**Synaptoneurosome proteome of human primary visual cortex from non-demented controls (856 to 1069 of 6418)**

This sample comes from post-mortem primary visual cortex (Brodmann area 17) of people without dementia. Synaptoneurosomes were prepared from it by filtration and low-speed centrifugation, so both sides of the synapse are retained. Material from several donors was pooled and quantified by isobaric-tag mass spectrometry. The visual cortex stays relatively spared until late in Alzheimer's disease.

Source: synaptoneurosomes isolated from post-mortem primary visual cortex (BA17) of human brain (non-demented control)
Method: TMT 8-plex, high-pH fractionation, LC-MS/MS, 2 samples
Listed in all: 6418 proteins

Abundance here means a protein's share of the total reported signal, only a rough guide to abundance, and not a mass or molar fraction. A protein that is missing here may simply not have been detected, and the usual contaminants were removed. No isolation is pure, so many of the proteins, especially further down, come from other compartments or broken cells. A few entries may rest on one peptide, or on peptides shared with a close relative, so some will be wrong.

rank	symbol	accession	name	abundance (%)	annotated_in
856	IDH3G	P51553	Isocitrate dehydrogenase [NAD] subunit gamma, mitochondrial	0.028	mitochondrion
857	SARS1	P49591	Serine--tRNA ligase, cytoplasmic	0.028	cytoplasm and nucleus
858	GAS7	O60861	Growth arrest-specific protein 7	0.028	cytoplasm
859	GK/GK3	P32189	Glycerol kinase	0.028	mitochondrion and nucleus
860	HOMER1	Q86YM7	Homer protein homolog 1	0.028	cytoplasm and postsynaptic density
861	TTC7B	Q86TV6	Tetratricopeptide repeat protein 7B	0.028	cytoplasm and cytosol
862	HDLBP	Q00341	Vigilin	0.028	cytoplasm and nucleus
863	RPL6	Q02878	Large ribosomal subunit protein eL6	0.028	cytoplasm and cytosol
864	CTNND1	O60716	Catenin delta-1	0.028	cell junction and adherens junction
865	GNG2	P59768	Guanine nucleotide-binding protein G(I)/G(S)/G(O) subunit gamma-2	0.027	cell membrane
866	CALCOCO1	Q9P1Z2	Calcium-binding and coiled-coil domain-containing protein 1	0.027	cytoplasm and nucleus
867	DDX3X	O00571	ATP-dependent RNA helicase DDX3X	0.027	cell membrane and nucleus
868	WDR37	Q9Y2I8	WD repeat-containing protein 37	0.027	cytoplasm and nucleus
869	SYNCRIP	O60506	Heterogeneous nuclear ribonucleoprotein Q	0.027	cytoplasm and microsome
870	KIF3B	O15066	Kinesin-like protein KIF3B	0.027	cytoplasm and cytoskeleton
871	DMTN	Q08495	Dematin	0.027	cytoplasm and cytosol
872	PSMA1	P25786	Proteasome subunit alpha type-1	0.027	cytoplasm and nucleus
873	NEGR1	Q7Z3B1	Neuronal growth regulator 1	0.027	cell membrane
874	ST13	P50502	Hsc70-interacting protein	0.027	cytoplasm
875	CORO2B	Q9UQ03	Coronin-2B	0.027	cytoplasm and cytoskeleton
876	EXOC2	Q96KP1	Exocyst complex component 2	0.027	midbody and midbody ring
877	APOE	P02649	Apolipoprotein E	0.027	secreted and extracellular space
878	DGLUCY	Q7Z3D6	D-glutamate cyclase, mitochondrial	0.027	mitochondrion
879	VWA8	A3KMH1	von Willebrand factor A domain-containing protein 8	0.027	mitochondrion and peroxisome
880	SOD2	P04179	Superoxide dismutase [Mn], mitochondrial	0.027	mitochondrion
881	PEX5L	Q8IYB4	PEX5-related protein	0.027	cytoplasm and membrane
882	CFL2	Q9Y281	Cofilin-2	0.027	nucleus and cytoplasm
883	RTCB	Q9Y3I0	RNA-splicing ligase RtcB homolog	0.027	nucleus and cytoplasm
884	CHMP4B/CHMP4BP1/CHMP4C	Q9H444	Charged multivesicular body protein 4b	0.027	cytoplasm and cytosol
885	USP7	Q93009	Ubiquitin carboxyl-terminal hydrolase 7	0.027	nucleus and cytoplasm
886	HAPLN1	P10915	Hyaluronan and proteoglycan link protein 1	0.027	secreted and extracellular space
887	ANKS1B	Q7Z6G8	Ankyrin repeat and sterile alpha motif domain-containing protein 1B	0.027	cytoplasm and nucleus
888	SNX5	Q9Y5X3	Sorting nexin-5	0.027	endosome and early endosome
889	SNX1	Q13596	Sorting nexin-1	0.027	endosome membrane and Golgi
890	PANK4	Q9NVE7	4'-phosphopantetheine phosphatase	0.027	cytoplasm
891	OLA1	Q9NTK5	Obg-like ATPase 1	0.027	cytoplasm and nucleus
892	GFM1	E5KND7	Elongation factor G, mitochondrial	0.027	
893	XPO7	Q9UIA9	Exportin-7	0.027	cytoplasm and nucleus
894	MARS1	P56192	Methionine--tRNA ligase, cytoplasmic	0.027	cytoplasm and cytosol
895	AP1B1	Q10567	AP-1 complex subunit beta-1	0.027	Golgi and cytoplasmic vesicle
896	ENPP6	Q6UWR7	Glycerophosphocholine cholinephosphodiesterase ENPP6	0.027	cell membrane
897	SLC25A4	P12235	ADP/ATP translocase 1	0.027	mitochondrion and membrane
898	DLG3	Q92796	Disks large homolog 3	0.027	
899	MMUT	P22033	Methylmalonyl-CoA mutase, mitochondrial	0.027	mitochondrion and cytoplasm
900	SYN3	O14994	Synapsin-3	0.027	cytoplasmic vesicle and secretory vesicle
901	EIF4H	Q15056	Eukaryotic translation initiation factor 4H	0.027	cytoplasm and perinuclear region
902	GART	P22102	Trifunctional purine biosynthetic protein adenosine-3	0.027	
903	CUL1	Q13616	Cullin-1	0.027	
904	VGF	O15240	Neurosecretory protein VGF	0.027	secreted and cytoplasmic vesicle
905	RAD23B	P54727	UV excision repair protein RAD23 homolog B	0.026	nucleus and cytoplasm
906	AUH	Q13825	Methylglutaconyl-CoA hydratase, mitochondrial	0.026	mitochondrion
907	EIF5A/EIF5AL1	P63241	Eukaryotic translation initiation factor 5A-1	0.026	cytoplasm and nucleus
908	PTGES3	Q15185	Prostaglandin E synthase 3	0.026	cytoplasm
909	UFL1	O94874	E3 UFM1-protein ligase 1	0.026	endoplasmic reticulum and cytoplasm
910	WNK1	Q9H4A3	Serine/threonine-protein kinase WNK1	0.026	cytoplasm and nucleus
911	PA2G4	Q9UQ80	Proliferation-associated protein 2G4	0.026	cytoplasm and nucleus
912	NDRG1	Q92597	Protein NDRG1	0.026	cytoplasm and cytosol
913	BSCL2	Q96G97	Seipin	0.026	endoplasmic reticulum and lipid droplet
914	RARS1	P54136	Arginine--tRNA ligase, cytoplasmic	0.026	cytoplasm and cytosol
915	WASHC5	Q12768	WASH complex subunit 5	0.026	cytoplasm and cytosol
916	ITGB1	P05556	Integrin beta-1	0.026	cell membrane and cell projection
917	SCP2	P22307	Sterol carrier protein 2	0.026	peroxisome and cytoplasm
918	SELENBP1	Q13228	Methanethiol oxidase	0.026	nucleus and cytoplasm
919	COPB2	P35606	Coatomer subunit beta'	0.026	cytoplasm and cytosol
920	SH3GL3	Q99963	Endophilin-A3	0.026	cytoplasm and early endosome membrane
921	PFN1	P07737	Profilin-1	0.026	cytoplasm and cytoskeleton
922	ARHGAP26	Q9UNA1	Rho GTPase-activating protein 26	0.026	endosome membrane and cytoplasm
923	TARS1	P26639	Threonine--tRNA ligase 1, cytoplasmic	0.026	cytoplasm
924	VCL	P18206	Vinculin	0.026	cell membrane and cell junction
925	VAPB	O95292	Vesicle-associated membrane protein-associated protein B/C	0.026	endoplasmic reticulum
926	ELOB	Q15370	Elongin-B	0.026	nucleus
927	REEP5	Q00765	Receptor expression-enhancing protein 5	0.026	endoplasmic reticulum and sarcoplasmic reticulum membrane
928	RASA2	Q15283	Ras GTPase-activating protein 2	0.026	cytoplasm and perinuclear region
929	WDFY3	Q8IZQ1	WD repeat and FYVE domain-containing protein 3	0.026	nucleus and cytoplasm
930	TPT1	P13693	Translationally-controlled tumor protein	0.026	cytoplasm
931	PSMC5	P62195	26S proteasome regulatory subunit 8	0.026	cytoplasm and nucleus
932	GLO1	Q04760	Lactoylglutathione lyase	0.026	
933	RPS19	P39019	Small ribosomal subunit protein eS19	0.026	cytoplasm and nucleus
934	PLCL1	Q15111	Inactive phospholipase C-like protein 1	0.026	cytoplasm
935	TFAM	Q00059	Transcription factor A, mitochondrial	0.026	mitochondrion
936	CPT2	P23786	Carnitine O-palmitoyltransferase 2, mitochondrial	0.026	mitochondrion
937	DLG1	Q12959	Disks large homolog 1	0.026	cell membrane and basolateral cell membrane
938	DLGAP3	O95886	Disks large-associated protein 3	0.026	cell membrane and postsynaptic density
939	SUGT1	Q9Y2Z0	Protein SGT1 homolog	0.026	cytoplasm and nucleus
940	SHANK2	Q9UPX8	SH3 and multiple ankyrin repeat domains protein 2	0.026	apical cell membrane and cytoplasm
941	GPHN	Q9NQX3	Gephyrin	0.026	postsynaptic cell membrane and cell membrane
942	ENDOD1	O94919	Endonuclease domain-containing 1 protein	0.026	secreted
943	GSTP1	P09211	Glutathione S-transferase P	0.026	cytoplasm and mitochondrion
944	FARP1	Q9Y4F1	FERM, ARHGEF and pleckstrin domain-containing protein 1	0.026	cell membrane and synapse
945	ARCN1	P48444	Coatomer subunit delta	0.026	cytoplasm and Golgi
946	FBXO41	Q8TF61	F-box only protein 41	0.026	
947	STK39	Q9UEW8	STE20/SPS1-related proline-alanine-rich protein kinase	0.026	cytoplasm and nucleus
948	TPM1	P09493	Tropomyosin alpha-1 chain	0.026	cytoplasm and cytoskeleton
949	CLSTN1	O94985	Calsyntenin-1	0.026	postsynaptic cell membrane and endoplasmic reticulum
950	NDRG4	Q9ULP0	Protein NDRG4	0.026	cytoplasm and cytosol
951	NCALD	P61601	Neurocalcin-delta	0.026	
952	B7Z6G8	B7Z6G8	cDNA FLJ53919, highly similar to Guanylate cyclase soluble subunit beta-1 (EC 4.6.1.2)	0.026	
953	COX7A2L	O14548	Cytochrome c oxidase subunit 7A2-like, mitochondrial	0.025	mitochondrion
954	VAT1	Q99536	Synaptic vesicle membrane protein VAT-1 homolog	0.025	cytoplasm and mitochondrion
955	AHSA1	O95433	Activator of 90 kDa heat shock protein ATPase homolog 1	0.025	cytoplasm and cytosol
956	PSMD13	Q9UNM6	26S proteasome non-ATPase regulatory subunit 13	0.025	
957	IGHV3-7	P01780	Immunoglobulin heavy variable 3-7	0.025	secreted and cell membrane
958	AKR1B1	P15121	Aldo-keto reductase family 1 member B1	0.025	cytoplasm
959	ETFDH	Q16134	Electron transfer flavoprotein-ubiquinone oxidoreductase, mitochondrial	0.025	mitochondrion
960	SEPTIN6	Q14141	Septin-6	0.025	cytoplasm and cytoskeleton
961	DYNC1I1	O14576	Cytoplasmic dynein 1 intermediate chain 1	0.025	cytoplasm and chromosome
962	CACYBP	Q9HB71	Calcyclin-binding protein	0.025	nucleus and cytoplasm
963	NADK2	Q4G0N4	NAD kinase 2, mitochondrial	0.025	mitochondrion
964	MAPK8IP3	Q9UPT6	C-Jun-amino-terminal kinase-interacting protein 3	0.025	cytoplasm and Golgi
965	ACOT1	Q86TX2	Acyl-coenzyme A thioesterase 1	0.025	cytoplasm and cytosol
966	JAM3	Q9BX67	Junctional adhesion molecule C	0.025	cell membrane and cell junction
967	SPAG9	O60271	C-Jun-amino-terminal kinase-interacting protein 4	0.025	cytoplasm and perinuclear region
968	VPS51	Q9UID3	Vacuolar protein sorting-associated protein 51 homolog	0.025	Golgi and recycling endosome
969	ADH5	P11766	Alcohol dehydrogenase class-3	0.025	cytoplasm
970	AP2S1	P53680	AP-2 complex subunit sigma	0.025	cell membrane and membrane
971	PCSK1N/CD93	Q9UHG2	ProSAAS	0.025	secreted and Golgi
972	NDUFB8	O95169	NADH dehydrogenase [ubiquinone] 1 beta subcomplex subunit 8, mitochondrial	0.025	mitochondrion
973	GRHPR	Q9UBQ7	Glyoxylate reductase/hydroxypyruvate reductase	0.025	
974	CCDC88A	Q3V6T2	Girdin	0.025	cell membrane and cytoplasm
975	OCRL	Q01968	Inositol polyphosphate 5-phosphatase OCRL	0.025	cytoplasmic vesicle and phagosome membrane
976	VPS4A	Q9UN37	Vacuolar protein sorting-associated protein 4A	0.025	late endosome membrane and midbody
977	LMO7	Q8WWI1	LIM domain only protein 7	0.025	
978	HMOX2	P30519	Heme oxygenase 2	0.025	microsome membrane and endoplasmic reticulum
979	GSR	P00390	Glutathione reductase, mitochondrial	0.025	mitochondrion and cytoplasm
980	PRKDC	P78527	DNA-dependent protein kinase catalytic subunit	0.025	nucleus and nucleolus
981	SH3KBP1	Q96B97	SH3 domain-containing kinase-binding protein 1	0.025	cytoplasm and cytoskeleton
982	MAP2K1	Q02750	Dual specificity mitogen-activated protein kinase kinase 1	0.025	cytoplasm and cytoskeleton
983	STUB1	Q9UNE7	E3 ubiquitin-protein ligase CHIP	0.025	cytoplasm and nucleus
984	PPME1	Q9Y570	Protein phosphatase methylesterase 1	0.025	
985	HINT1	P49773	Adenosine 5'-monophosphoramidase HINT1	0.025	cytoplasm and nucleus
986	RAP1GAP2	Q684P5	Rap1 GTPase-activating protein 2	0.025	cytoplasm and perinuclear region
987	RABEP1	Q15276	Rab GTPase-binding effector protein 1	0.025	cytoplasm and early endosome
988	CMPK1	P30085	UMP-CMP kinase	0.025	nucleus and cytoplasm
989	PMP2	P02689	Myelin P2 protein	0.025	cytoplasm
990	PSMD11	O00231	26S proteasome non-ATPase regulatory subunit 11	0.025	nucleus and cytoplasm
991	NDUFA2	O43678	NADH dehydrogenase [ubiquinone] 1 alpha subcomplex subunit 2	0.025	mitochondrion
992	DNAJC11	Q9NVH1	DnaJ homolog subfamily C member 11	0.025	mitochondrion
993	ATP5F1E/ATP5F1EP2	P56381	ATP synthase F(1) complex subunit epsilon, mitochondrial	0.025	mitochondrion
994	ACYP2	P14621	Acylphosphatase-2	0.025	
995	NEBL	O76041	Nebulette	0.025	cytoplasm
996	UPF1	Q92900	Regulator of nonsense transcripts 1	0.025	cytoplasm and p-body
997	WDR48	Q8TAF3	WD repeat-containing protein 48	0.025	nucleus and cytoplasm
998	GLTP	Q9NZD2	Glycolipid transfer protein	0.025	cytoplasm
999	PLXNB2	O15031	Plexin-B2	0.025	cell membrane
1000	VPS50	Q96JG6	Syndetin	0.024	recycling endosome and membrane
1001	GIT1	Q9Y2X7	ARF GTPase-activating protein GIT1	0.024	cytoplasm and synapse
1002	GNB5	O14775	Guanine nucleotide-binding protein subunit beta-5	0.024	membrane
1003	ACSL3	O95573	Fatty acid CoA ligase Acsl3	0.024	mitochondrion and peroxisome
1004	MYL6B	P14649	Myosin light chain 6B	0.024	
1005	TXN	P10599	Thioredoxin	0.024	nucleus and cytoplasm
1006	EZR	P15311	Ezrin	0.024	apical cell membrane and cell projection
1007	ALDH3A2	P51648	Aldehyde dehydrogenase family 3 member A2	0.024	microsome membrane and endoplasmic reticulum
1008	ARPC3	O15145	Actin-related protein 2/3 complex subunit 3	0.024	cytoplasm and cytoskeleton
1009	SCCPDH	Q8NBX0	Saccharopine dehydrogenase-like oxidoreductase	0.024	
1010	CCDC6	Q16204	Coiled-coil domain-containing protein 6	0.024	cytoplasm and cytoskeleton
1011	CAMSAP3	Q9P1Y5	Calmodulin-regulated spectrin-associated protein 3	0.024	cytoplasm and cytoskeleton
1012	ERLIN2	O94905	Erlin-2	0.024	endoplasmic reticulum
1013	ACAD9	Q9H845	Complex I assembly factor ACAD9, mitochondrial	0.024	mitochondrion
1014	VBP1	P61758	Prefoldin subunit 3	0.024	cytoplasm and nucleus
1015	PFN2	P35080	Profilin-2	0.024	cytoplasm and cytoskeleton
1016	P2RX7	Q99572	P2X purinoceptor 7	0.024	cell membrane
1017	DNAJC5	Q9H3Z4	DnaJ homolog subfamily C member 5	0.024	cytoplasm and cytosol
1018	PDK3	Q15120	[Pyruvate dehydrogenase (acetyl-transferring)] kinase isozyme 3, mitochondrial	0.024	mitochondrion
1019	STXBP5L	Q9Y2K9	Syntaxin-binding protein 5-like	0.024	cytoplasm and cell membrane
1020	DNM2	P50570	Dynamin-2	0.024	cytoplasm and cytoskeleton
1021	TBC1D24	Q9ULP9	TBC1 domain family member 24	0.024	cell membrane and cytoplasm
1022	PCYT2	Q99447	Ethanolamine-phosphate cytidylyltransferase	0.024	
1023	NDUFS7	O75251	NADH dehydrogenase [ubiquinone] iron-sulfur protein 7, mitochondrial	0.024	mitochondrion
1024	UBE2N	P61088	Ubiquitin-conjugating enzyme E2 N	0.024	nucleus and cytoplasm
1025	DCTN4	Q9UJW0	Dynactin subunit 4	0.024	cytoplasm and cytoskeleton
1026	MARK2	Q7KZI7	Serine/threonine-protein kinase MARK2	0.024	cell membrane and cytoplasm
1027	ACADM	P11310	Medium-chain specific acyl-CoA dehydrogenase, mitochondrial	0.024	mitochondrion
1028	SFXN3	Q9BWM7	Sideroflexin-3	0.024	mitochondrion
1029	COPS2	P61201	COP9 signalosome complex subunit 2	0.024	cytoplasm and nucleus
1030	APOD	P05090	Apolipoprotein D	0.024	secreted
1031	SCG3	Q8WXD2	Secretogranin-3	0.024	cytoplasmic vesicle and secretory vesicle
1032	UQCRH/UQCRHL	P07919	Cytochrome b-c1 complex subunit 6, mitochondrial	0.024	mitochondrion
1033	DYNLL2	Q96FJ2	Dynein light chain 2, cytoplasmic	0.024	cytoplasm and cytoskeleton
1034	PACS1	Q6VY07	Phosphofurin acidic cluster sorting protein 1	0.024	Golgi
1035	DBT	P11182	Lipoamide acyltransferase component of branched-chain alpha-keto acid dehydrogenase complex, mitochondrial	0.024	mitochondrion
1036	LARS2	Q15031	Leucine--tRNA ligase, mitochondrial	0.024	mitochondrion
1037	NCEH1	Q6PIU2	Neutral cholesterol ester hydrolase 1	0.024	cell membrane and microsome
1038	CAB39	Q9Y376	Calcium-binding protein 39	0.024	cytoplasm
1039	CCDC93	Q567U6	Coiled-coil domain-containing protein 93	0.024	early endosome
1040	NDUFB7	P17568	NADH dehydrogenase [ubiquinone] 1 beta subcomplex subunit 7	0.024	mitochondrion
1041	TBCB	Q99426	Tubulin-folding cofactor B	0.024	cytoplasm and cytoskeleton
1042	MYCBP2	O75592	E3 ubiquitin-protein ligase MYCBP2	0.024	nucleus and cell projection
1043	SERPINA1	P01009	Alpha-1-antitrypsin	0.024	secreted and endoplasmic reticulum
1044	ERP29	P30040	Endoplasmic reticulum resident protein 29	0.023	endoplasmic reticulum and melanosome
1045	HRAS	P01112	GTPase HRas	0.023	cell membrane and Golgi
1046	NDUFS6	O75380	NADH dehydrogenase [ubiquinone] iron-sulfur protein 6, mitochondrial	0.023	mitochondrion
1047	SH3GL1	Q99961	Endophilin-A2	0.023	cytoplasm and early endosome membrane
1048	OPTN	Q96CV9	Optineurin	0.023	cytoplasm and perinuclear region
1049	GABRB2	P47870	Gamma-aminobutyric acid receptor subunit beta-2	0.023	postsynaptic cell membrane and cell membrane
1050	CA4	P22748	Carbonic anhydrase 4	0.023	cell membrane
1051	DHX30	Q7L2E3	ATP-dependent RNA helicase DHX30	0.023	cytoplasm and mitochondrion
1052	RHOT1	Q8IXI2	Mitochondrial Rho GTPase 1	0.023	mitochondrion
1053	LRRC40	Q9H9A6	Leucine-rich repeat-containing protein 40	0.023	
1054	PLXNB1	O43157	Plexin-B1	0.023	cell membrane and secreted
1055	FLII	Q13045	Protein flightless-1 homolog	0.023	nucleus and cytoplasm
1056	GJA1	P17302	Gap junction alpha-1 protein	0.023	cell membrane and cell junction
1057	DOCK9	Q9BZ29	Dedicator of cytokinesis protein 9	0.023	endomembrane system
1058	CORO1C	Q9ULV4	Coronin-1C	0.023	cell membrane and cell projection
1059	PPP1R12A	O14974	Protein phosphatase 1 regulatory subunit 12A	0.023	cytoplasm and cytoskeleton
1060	RPS6KA2	Q15349	Ribosomal protein S6 kinase alpha-2	0.023	nucleus and cytoplasm
1061	ARHGAP1	Q07960	Rho GTPase-activating protein 1	0.023	cytoplasm
1062	APOL2	Q9BQE5	Apolipoprotein L2	0.023	cytoplasm
1063	GMFB	P60983	Glia maturation factor beta	0.023	
1064	ASAP1	Q9ULH1	Arf-GAP with SH3 domain, ANK repeat and PH domain-containing protein 1	0.023	cytoplasm and membrane
1065	RABL6	Q3YEC7	Rab-like protein 6	0.023	cytoplasm and nucleus
1066	TANC2	Q9HCD6	Protein TANC2	0.023	cell projection and dendritic spine
1067	SCN2B	O60939	Sodium channel regulatory subunit beta-2	0.023	cell membrane and cell projection
1068	ARFGAP1	Q8N6T3	ADP-ribosylation factor GTPase-activating protein 1	0.023	cytoplasm and Golgi
1069	VAC14	Q08AM6	Protein VAC14 homolog	0.023	endosome membrane and microsome membrane